## PADG_06838 – 40S ribosomal protein S5, Paracoccidioides brasiliensis [C1GHV2]

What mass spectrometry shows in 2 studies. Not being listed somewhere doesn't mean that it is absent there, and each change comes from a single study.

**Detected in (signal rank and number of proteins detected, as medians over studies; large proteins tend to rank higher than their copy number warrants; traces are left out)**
  cultured cells; no. 200 of 1800 (1 study)
  yeast cells; no. 220 of 1200 (1 study)

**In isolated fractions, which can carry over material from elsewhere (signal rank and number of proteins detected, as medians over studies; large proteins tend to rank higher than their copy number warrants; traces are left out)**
  cultured cells, extracellular vesicles; no. 65 of 660 (1 study)